Title: Kinesin-like protein (I79_019239), Cricetulus griseus

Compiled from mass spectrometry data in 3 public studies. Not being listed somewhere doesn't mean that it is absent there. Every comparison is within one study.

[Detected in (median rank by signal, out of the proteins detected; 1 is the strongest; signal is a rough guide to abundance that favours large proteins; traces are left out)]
* CHO-K1GS cells: #1000 of 4700 (1 study)
* CHO-K1 cells: #2900 of 4400 (3 studies, 2000 to 3500)

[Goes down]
* non-antibody-producing CHO-K1GS cells grown in shake-flask culture | stationary phase (168 h) vs exponential growth phase (96 h) | 1.7-fold (n=4)